## Proline-rich protein 4 (PRP4) in Arabidopsis thaliana [Q9T0I5]

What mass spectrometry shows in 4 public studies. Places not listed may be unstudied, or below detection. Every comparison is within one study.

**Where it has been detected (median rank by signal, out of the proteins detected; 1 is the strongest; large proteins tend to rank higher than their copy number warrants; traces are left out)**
leaf epidermis (Arabidopsis thaliana with Fusarium graminearum); no. 2400 of 3600 (1 study)
leaf epidermis; no. 2500 of 3700 (1 study)
whole plant; no. 4100 of 8400 (2 studies, 3800 to 4400)

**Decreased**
nitrogen starvation vs control with nitrogen [Arabidopsis thaliana Col-0 plants]: 3.9× (n=4)
nitrogen starvation vs control with nitrogen, in atg5 knockout [Arabidopsis thaliana plants]: 5.1× (n=4)
nitrogen starvation vs control with nitrogen, in atg7 knockout [Arabidopsis thaliana plants]: 4.7× (n=4)

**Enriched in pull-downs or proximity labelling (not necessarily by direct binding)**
AtGRP7 RNA bait pull-down vs empty beads [AtGRP7 RNA-bait pull-downs from nuclear protein extract of Arabidopsis thaliana seedlings vs empty-bead pull-downs from nuclear protein extract of Arabidopsis thaliana seedlings]: 2.1× (n=4)